== BCAL2352 (Carbonic anhydrase), Burkholderia cenocepacia ==

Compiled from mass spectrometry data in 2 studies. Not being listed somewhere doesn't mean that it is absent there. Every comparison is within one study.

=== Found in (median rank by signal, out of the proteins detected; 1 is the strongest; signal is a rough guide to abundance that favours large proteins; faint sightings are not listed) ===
  cultured cells: #1400 of 3200 (2 studies, 860 to 2000)

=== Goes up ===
  pglL deletion vs wild type [Burkholderia cenocepacia K56-2 whole cells grown in LB]: 2.4-fold (n=5)
  pglL and OGC double deletion vs wild type [Burkholderia cenocepacia K56-2 whole cells grown in LB]: 3.1-fold (n=5)

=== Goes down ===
  fliF deletion vs wild type [Burkholderia cenocepacia K56-2 cells]: 3-fold (n=4)